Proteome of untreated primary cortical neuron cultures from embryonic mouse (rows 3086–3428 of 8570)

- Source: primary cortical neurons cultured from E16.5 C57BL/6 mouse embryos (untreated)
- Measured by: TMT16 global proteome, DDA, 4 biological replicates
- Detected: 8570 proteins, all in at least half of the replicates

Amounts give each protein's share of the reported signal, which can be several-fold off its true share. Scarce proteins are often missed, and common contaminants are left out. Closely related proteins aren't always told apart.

gene	name	amount (ppm)
Arpin	Arpin	86
Atp6v1f	V-type proton ATPase subunit F	86
Ksr1	Kinase suppressor of Ras 1	86
Timm9	Mitochondrial import inner membrane translocase subunit Tim9	86
Nol8	Nucleolar protein 8	86
Nt5c	5'(3')-deoxyribonucleotidase, cytosolic type	86
Cmip	C-Maf-inducing protein	86
Trappc12	Trafficking protein particle complex subunit 12	86
Nbas	Neuroblastoma amplified sequence	86
Mrpl55	Large ribosomal subunit protein mL55	86
Gnl2	Nucleolar GTP-binding protein 2	86
Katnal1	Katanin p60 ATPase-containing subunit A-like 1	86
Pbx1/Pbx2	Pre-B-cell leukemia transcription factor 1	86
Irf2bp2	Interferon regulatory factor 2-binding protein 2	85
Coasy	Bifunctional coenzyme A synthase	85
Ipo11	Importin-11	85
Ablim2	Actin-binding LIM protein 2	85
Psmd5	26S proteasome non-ATPase regulatory subunit 5	85
Slc32a1	Vesicular inhibitory amino acid transporter	85
Dgkz	Diacylglycerol kinase zeta	85
Igf2bp1	Insulin-like growth factor 2 mRNA-binding protein 1	85
Ttn	Titin	85
Ercc4	DNA repair endonuclease XPF	85
Scaf8	SR-related and CTD-associated factor 8	85
Wdr13	WD repeat-containing protein 13	85
Arpc3	Actin-related protein 2/3 complex subunit 3	85
Ttc5	Tetratricopeptide repeat protein 5	85
Gramd1b	Protein Aster-B	85
Sirt2	NAD-dependent protein deacetylase sirtuin-2	85
Cpt2	Carnitine O-palmitoyltransferase 2, mitochondrial	85
Lman2	Vesicular integral-membrane protein VIP36	85
Necab1	N-terminal EF-hand calcium-binding protein 1	85
R3hdm2	R3H domain-containing protein 2	85
Ctps2	CTP synthase 2	85
Tspyl4	Testis-specific Y-encoded-like protein 4	85
Rap1gap2	Rap1 GTPase-activating protein 2	85
Kdm5b	Lysine-specific demethylase 5B	85
Eif3k	Eukaryotic translation initiation factor 3 subunit K	85
Anapc5	Anaphase-promoting complex subunit 5	85
Pdcd10	Programmed cell death protein 10	85
Wnk3	Serine/threonine-protein kinase WNK3	85
Rad21	Double-strand-break repair protein rad21 homolog	84
Wdr81	WD repeat-containing protein 81	84
Rngtt	mRNA-capping enzyme	84
Atcay	Caytaxin	84
Zwint	Outer kinetochore KNL1 complex subunit ZWINT	84
Praf2	PRA1 family protein 2	84
Spire1	Protein spire homolog 1	84
Gdpd1	Lysophospholipase D GDPD1	84
Clybl	Citramalyl-CoA lyase, mitochondrial	84
Pi4kb	Phosphatidylinositol 4-kinase beta	84
Arsa	Arylsulfatase A	84
Rab21	Ras-related protein Rab-21	84
Thy1	Thy-1 membrane glycoprotein	84
Mrpl22	Large ribosomal subunit protein uL22m	84
Afg3l1	Mitochondrial inner membrane m-AAA protease component AFG3L1	84
Adam15	Disintegrin and metalloproteinase domain-containing protein 15	84
Srsf5	Serine/arginine-rich splicing factor 5	84
Acad8	Isobutyryl-CoA dehydrogenase, mitochondrial	84
Fam171a2	Protein FAM171A2	84
Cyp4x1	Cytochrome P450 4X1	84
Smg8	Nonsense-mediated mRNA decay factor SMG8	84
Pik3c3	Phosphatidylinositol 3-kinase catalytic subunit type 3	84
Mrpl50	Large ribosomal subunit protein mL50	84
Twf1	Twinfilin-1	84
Ccn1	CCN family member 1	84
Gnl3l	Guanine nucleotide-binding protein-like 3-like protein	84
H1-1	Histone H1.1	84
Mib2	E3 ubiquitin-protein ligase MIB2	84
Gabrb2	Gamma-aminobutyric acid receptor subunit beta-2	83
Xrcc4	DNA repair protein XRCC4	83
Fam177a1	Protein FAM177A1	83
Tecr	Very-long-chain enoyl-CoA reductase	83
Fhip2a	FHF complex subunit HOOK interacting protein 2A	83
Eefsec	Selenocysteine-specific elongation factor	83
Fam107b	Protein FAM107B	83
Vipas39	Spermatogenesis-defective protein 39 homolog	83
Adcy8	Adenylate cyclase type 8	83
Get1	Guided entry of tail-anchored proteins factor 1	83
Golim4	Golgi integral membrane protein 4	83
Lyrm1	LYR motif-containing protein 1	83
Rpl37a	Large ribosomal subunit protein eL43	83
Srpk1	SRSF protein kinase 1	83
Trmt112	Multifunctional methyltransferase subunit TRM112-like protein	83
Faah	Fatty-acid amide hydrolase 1	83
Cog7	Conserved oligomeric Golgi complex subunit 7	83
Cdh11	Cadherin-11	83
Agpat4	1-acyl-sn-glycerol-3-phosphate acyltransferase delta	83
Tecpr1	Tectonin beta-propeller repeat-containing protein 1	83
Fbxl18	F-box and leucine-rich repeat protein 18	83
Itpa	Inosine triphosphate pyrophosphatase	83
Wdr43	WD repeat-containing protein 43	83
Pcdhga2	Protocadherin gamma A2	83
Bloc1s2	Biogenesis of lysosome-related organelles complex 1 subunit 2	83
Nptxr	Neuronal pentraxin receptor	83
Ap5z1	AP-5 complex subunit zeta-1	83
Hars2	Histidine--tRNA ligase, mitochondrial	82
Lrp8	Low-density lipoprotein receptor-related protein 8	82
Gnl3	Guanine nucleotide-binding protein-like 3	82
Sgsm3	Small G protein signaling modulator 3	82
Mtx3	Metaxin	82
Gnal	Guanine nucleotide-binding protein G(olf) subunit alpha	82
C2cd5	C2 domain-containing protein 5	82
Bcs1l	Mitochondrial chaperone BCS1	82
Morc2a	ATPase MORC2A	82
Snapin	SNARE-associated protein Snapin	82
Dhrs7b	Dehydrogenase/reductase SDR family member 7B	82
Fam162a	Protein FAM162A	82
Fer	Tyrosine-protein kinase Fer	82
Dop1b	Protein DOP1B	82
Cops8	COP9 signalosome complex subunit 8	82
Creld2	Protein disulfide isomerase Creld2	82
Gdap2	Ganglioside-induced differentiation-associated protein 2	82
Ndrg2	Protein NDRG2	82
Begain	Brain-enriched guanylate kinase-associated protein	82
Ngly1	Peptide-N(4)-(N-acetyl-beta-glucosaminyl)asparagine amidase	82
Lbr	Delta(14)-sterol reductase LBR	82
Sidt2	SID1 transmembrane family member 2	82
Mob4	MOB-like protein phocein	82
Mpc2	Mitochondrial pyruvate carrier 2	82
Dap3	Small ribosomal subunit protein mS29	82
Serpinb6	Serpin B6	82
Cfap418	Cilia- and flagella-associated protein 418	82
Kpna2	Importin subunit alpha-1	82
Unk	RING finger protein unkempt homolog	82
Ppp1r10	Serine/threonine-protein phosphatase 1 regulatory subunit 10	81
Nprl2	GATOR1 complex protein NPRL2	81
Ilkap	Integrin-linked kinase-associated serine/threonine phosphatase 2C	81
Nelfb	Negative elongation factor B	81
Erlec1	Endoplasmic reticulum lectin 1	81
Mrpl41	Large ribosomal subunit protein mL41	81
Vps25	Vacuolar protein-sorting-associated protein 25	81
Ddi2	Protein DDI1 homolog 2	81
Csrp1	Cysteine and glycine-rich protein 1	81
Dlgap3	Disks large-associated protein 3	81
Trmt10c	tRNA methyltransferase 10 homolog C	81
Dnal1	Dynein axonemal light chain 1	81
Them6	Protein THEM6	81
Chp1	Calcineurin B homologous protein 1	81
Wipf3	WAS/WASL-interacting protein family member 3	81
Snx16	Sorting nexin-16	81
Nt5c3a	Cytosolic 5'-nucleotidase 3A	81
Rab33a	Ras-related protein Rab-33A	81
Sema7a	Semaphorin-7A	81
Ppih	Peptidyl-prolyl cis-trans isomerase H	81
Tmed2	Transmembrane emp24 domain-containing protein 2	81
Cast	Calpastatin	81
Bcas3	BCAS3 microtubule associated cell migration factor	81
Emc7	Endoplasmic reticulum membrane protein complex subunit 7	80
Capn7	Calpain-7	80
Dhx16	Pre-mRNA-splicing factor ATP-dependent RNA helicase DHX16	80
Akap7	A-kinase anchor protein 7 isoform gamma	80
Noc3l	Nucleolar complex protein 3 homolog	80
Mrm3	rRNA methyltransferase 3, mitochondrial	80
Usp48	Ubiquitin carboxyl-terminal hydrolase 48	80
Acbd6	Acyl-CoA-binding domain-containing protein 6	80
Dhx8	ATP-dependent RNA helicase DHX8	80
Cx3cl1	Fractalkine	80
Zdhhc2	Palmitoyltransferase ZDHHC2	80
Sbf2	Myotubularin-related protein 13	80
Nfix	Nuclear factor 1 X-type	80
Snrpf	Small nuclear ribonucleoprotein F	80
Lcmt1	Leucine carboxyl methyltransferase 1	80
Lmbrd2	G-protein coupled receptor-associated protein LMBRD2	80
Ltn1	E3 ubiquitin-protein ligase listerin	80
Tpd52	Tumor protein D52	80
Aimp2	Aminoacyl tRNA synthase complex-interacting multifunctional protein 2	80
Gys1	Glycogen [starch] synthase, muscle	80
Mycbp	c-Myc-binding protein	80
Gclm	Glutamate--cysteine ligase regulatory subunit	80
Entpd6	Ectonucleoside triphosphate diphosphohydrolase 6	79
Ccdc90b	Coiled-coil domain-containing protein 90B, mitochondrial	79
Bcl11b	B-cell lymphoma/leukemia 11B	79
Mmgt1	ER membrane protein complex subunit 5	79
Trappc3	Trafficking protein particle complex subunit 3	79
Patl1	Protein PAT1 homolog 1	79
Mpst	3-mercaptopyruvate sulfurtransferase	79
Emd	Emerin	79
Cadm4	Cell adhesion molecule 4	79
Thoc5	THO complex subunit 5 homolog	79
Ubash3b	Ubiquitin-associated and SH3 domain-containing protein B	79
Cntn3	Contactin-3	79
Ssbp1	Single-stranded DNA-binding protein, mitochondrial	79
Arhgap26	Rho GTPase-activating protein 26	79
Clns1a	Methylosome subunit pICln	79
M6pr	Cation-dependent mannose-6-phosphate receptor	79
Foxg1	Forkhead box protein G1	79
Ergic3	Endoplasmic reticulum-Golgi intermediate compartment protein 3	79
Eef1e1	Eukaryotic translation elongation factor 1 epsilon-1	79
Top3b	DNA topoisomerase 3-beta-1	79
Mcee	Methylmalonyl-CoA epimerase, mitochondrial	79
Dnttip2	Deoxynucleotidyltransferase terminal-interacting protein 2	79
Esyt2	Extended synaptotagmin-2	79
Tbc1d5	TBC1 domain family member 5	79
Ap3s1	AP-3 complex subunit sigma-1	79
Babam1	BRISC and BRCA1-A complex member 1	79
Fn1	Fibronectin	79
Elac2	Zinc phosphodiesterase ELAC protein 2	78
Arl4c	ADP-ribosylation factor-like protein 4C	78
Lzts1	Leucine zipper putative tumor suppressor 1	78
Stt3a	Dolichyl-diphosphooligosaccharide--protein glycosyltransferase subunit STT3A	78
Grsf1	G-rich sequence factor 1	78
Fahd1	Oxaloacetate tautomerase FAHD1, mitochondrial	78
Sfrp1	Secreted frizzled-related protein 1	78
Mrps27	Small ribosomal subunit protein mS27	78
Tra2a	Transformer-2 protein homolog alpha	78
Cox15	Heme A synthase COX15	78
Stmn3	Stathmin-3	78
Arfgap1	ADP-ribosylation factor GTPase-activating protein 1	78
Setd7	Histone-lysine N-methyltransferase SETD7	78
Znf622	Cytoplasmic 60S subunit biogenesis factor ZNF622	78
Srcap	Snf2-related CREBBP activator protein	78
Speg	Striated muscle-specific serine/threonine-protein kinase	78
Rprd1b	Regulation of nuclear pre-mRNA domain-containing protein 1B	78
Ethe1	Persulfide dioxygenase ETHE1, mitochondrial	78
Cops6	COP9 signalosome complex subunit 6	78
Lin7a	Protein lin-7 homolog A	78
Fam171a1	Family with sequence similarity 171, member A1	78
Prkrip1	PRKR-interacting protein 1	78
Ppp2r2d	Serine/threonine-protein phosphatase 2A 55 kDa regulatory subunit B delta isoform	78
Myo6	Unconventional myosin-VI	78
Inpp5j	Phosphatidylinositol 4,5-bisphosphate 5-phosphatase A	78
Sec24a	Protein transport protein Sec24A	78
Nfu1	NFU1 iron-sulfur cluster scaffold homolog, mitochondrial	78
Denr	Density-regulated protein	78
Ccdc51	Mitochondrial potassium channel	78
Palmd	Palmdelphin	78
Elp2	Elongator complex protein 2	78
Vamp7	Vesicle-associated membrane protein 7	78
Noc2l	Nucleolar complex protein 2 homolog	77
Rcn2	Reticulocalbin-2	77
Pacs2	Phosphofurin acidic cluster sorting protein 2	77
Irs1	Insulin receptor substrate 1	77
Inpp5f	Phosphatidylinositide phosphatase SAC2	77
Satb1	DNA-binding protein SATB1	77
Pdlim1	PDZ and LIM domain protein 1	77
Syt4	Synaptotagmin-4	77
Pcbp3	Poly(rC)-binding protein 3	77
Zmynd11	Zinc finger MYND domain-containing protein 11	77
Lrrc4b	Leucine-rich repeat-containing protein 4B	77
Vezt	Vezatin	77
Carhsp1	Calcium-regulated heat stable protein 1	77
Rabep2	Rab GTPase-binding effector protein 2	77
Dctn6	Dynactin subunit 6	77
Dmd	Dystrophin	77
Lman2l	VIP36-like protein	77
Plxnb1	Plexin-B1	77
Brap	BRCA1-associated protein	77
Kdm1a	Lysine-specific histone demethylase 1A	77
Adpgk	ADP-dependent glucokinase	77
Ctr9	RNA polymerase-associated protein CTR9 homolog	77
Med14	Mediator of RNA polymerase II transcription subunit 14	77
Pten	Phosphatidylinositol 3,4,5-trisphosphate 3-phosphatase and dual-specificity protein phosphatase PTEN	77
Grip2	Glutamate receptor interacting protein 2	77
Dpf1	Zinc finger protein neuro-d4	77
Msh2	DNA mismatch repair protein Msh2	77
Q9CRC3	UPF0235 protein C15orf40 homolog	77
Ociad1	OCIA domain-containing protein 1	77
Kif3c	Kinesin-like protein KIF3C	77
Drap1	Dr1-associated corepressor	77
Taf15	TAF15 RNA polymerase II, TATA box binding protein (TBP)-associated factor	77
Ubn2	Ubinuclein-2	77
Ccdc50	Coiled-coil domain-containing protein 50	77
Phpt1	14 kDa phosphohistidine phosphatase	77
Arfip2	Arfaptin-2	77
Stk32c	Serine/threonine-protein kinase 32C	76
Akt3	RAC-gamma serine/threonine-protein kinase	76
Fig4	Polyphosphoinositide phosphatase	76
Elfn2	Protein phosphatase 1 regulatory subunit 29	76
Tagln	Transgelin	76
Tmcc2	Transmembrane and coiled-coil domains protein 2	76
Isca1	Iron-sulfur cluster assembly 1 homolog, mitochondrial	76
Sh2b1	SH2B adapter protein 1	76
Prr36	Proline rich 36	76
Q91V76	Ester hydrolase C11orf54 homolog	76
Ndufb8	NADH dehydrogenase [ubiquinone] 1 beta subcomplex subunit 8, mitochondrial	76
Pdcl3	Phosducin-like protein 3	76
Dnajc19	Mitochondrial import inner membrane translocase subunit TIM14	76
Phf6	PHD finger protein 6	76
Sh3rf1	E3 ubiquitin-protein ligase SH3RF1	76
Utp14a	U3 small nucleolar RNA-associated protein 14 homolog A	76
Cc2d1b	Coiled-coil and C2 domain-containing protein 1B	76
Sgsm1	Small G protein signaling modulator 1	76
Senp3	Sentrin-specific protease 3	76
Ints3	Integrator complex subunit 3	76
Stxbp5	Syntaxin-binding protein 5	76
Rpa1	Replication protein A 70 kDa DNA-binding subunit	76
Hnmt	Histamine N-methyltransferase	76
Psph	Phosphoserine phosphatase	76
Cemip2	Cell surface hyaluronidase	76
Cdc23	Cell division cycle protein 23 homolog	76
Pdk3	[Pyruvate dehydrogenase (acetyl-transferring)] kinase isozyme 3, mitochondrial	75
Uros	Uroporphyrinogen-III synthase	75
Ppil2	RING-type E3 ubiquitin-protein ligase PPIL2	75
Fmnl1	Formin-like protein 1	75
Setd1a	Histone-lysine N-methyltransferase SETD1A	75
Slc30a1	Proton-coupled zinc antiporter SLC30A1	75
Tox2	TOX high mobility group box family member 2	75
Slc6a1	Sodium- and chloride-dependent GABA transporter 1	75
Myg1	MYG1 exonuclease	75
Itch	E3 ubiquitin-protein ligase Itchy	75
Inpp1	Inositol polyphosphate 1-phosphatase	75
Scaf4	SR-related and CTD-associated factor 4	75
Arl6ip5	PRA1 family protein 3	75
Dnajb2	DnaJ homolog subfamily B member 2	75
Acot13	Acyl-coenzyme A thioesterase 13	75
Prkaa2	5'-AMP-activated protein kinase catalytic subunit alpha-2	75
Phf21a	PHD finger protein 21A	75
Vps26b	Vacuolar protein sorting-associated protein 26B	75
Synpo	Synaptopodin	75
Nbdy	Negative regulator of P-body association	75
Nav2	Neuron navigator 2	75
Znf608	Zinc finger protein 608	75
Rab8a	Ras-related protein Rab-8A	75
Atrnl1	Attractin-like protein 1	75
Cdk18	Cyclin-dependent kinase 18	75
Vangl2	Vang-like protein 2	75
Eif3m	Eukaryotic translation initiation factor 3 subunit M	75
Cope	Coatomer subunit epsilon	75
Megf8	Multiple epidermal growth factor-like domains protein 8	75
Vps41	Vacuolar protein sorting-associated protein 41 homolog	75
Ptpn12	Tyrosine-protein phosphatase non-receptor type 12	74
Ndufs5	NADH dehydrogenase [ubiquinone] iron-sulfur protein 5	74
Fahd2a	Oxaloacetate tautomerase Fahd2a, mitochondrial	74
Mrpl24	Large ribosomal subunit protein uL24m	74
Smarcb1	SWI/SNF-related matrix-associated actin-dependent regulator of chromatin subfamily B member 1	74
Fchsd1	F-BAR and double SH3 domains protein 1	74
Reps2	RalBP1-associated Eps domain-containing protein 2	74
Osbpl3	Oxysterol-binding protein-related protein 3	74
Sdcbp	Syntenin-1	74
Akap6	A-kinase anchor protein 6	74
Jak1	Tyrosine-protein kinase JAK1	74
Ncstn	Nicastrin	74
Tra2b	Transformer-2 protein homolog beta	74
Abhd11	sn-1-specific diacylglycerol lipase ABHD11	74
Znf385a	Zinc finger protein 385A	74
Msra	Mitochondrial peptide methionine sulfoxide reductase	74
Timm50	Mitochondrial import inner membrane translocase subunit TIM50	74
Coq3	Ubiquinone biosynthesis O-methyltransferase, mitochondrial	74
Bag2	BAG family molecular chaperone regulator 2	74
Pex1	Peroxisomal ATPase PEX1	74
Micu3	Calcium uptake protein 3, mitochondrial	74
Snta1	Alpha-1-syntrophin	74